== Proteins co-purifying with FLAG-tagged BRIP1 A745T in etoposide-treated human MCF10A cells ==

A missense variant of the DNA helicase BRIP1 (FANCJ), A745T, was expressed with a FLAG tag in MCF10A mammary epithelial cells. BRIP1 takes part in homologous recombination and crosslink repair. The cells were treated with etoposide to induce DNA double-strand breaks, and anti-FLAG purifications were compared with those from cells lacking a tagged bait.

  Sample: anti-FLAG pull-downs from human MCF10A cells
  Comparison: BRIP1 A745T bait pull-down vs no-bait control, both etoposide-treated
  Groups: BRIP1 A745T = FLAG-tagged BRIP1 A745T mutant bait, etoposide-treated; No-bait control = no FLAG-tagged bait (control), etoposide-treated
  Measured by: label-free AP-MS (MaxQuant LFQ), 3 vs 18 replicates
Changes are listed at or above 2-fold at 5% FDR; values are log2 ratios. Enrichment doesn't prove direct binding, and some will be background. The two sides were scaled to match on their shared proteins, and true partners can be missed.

Of 706 proteins compared, 1 was enriched.

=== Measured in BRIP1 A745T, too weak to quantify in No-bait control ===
gene_name,protein_name,replicates_detected
BRIP1,Fanconi anemia group J protein,3/3

The bait was the only protein significantly enriched over background. The variant bait was recovered at somewhat lower levels than wild-type BRIP1 in the same experiment.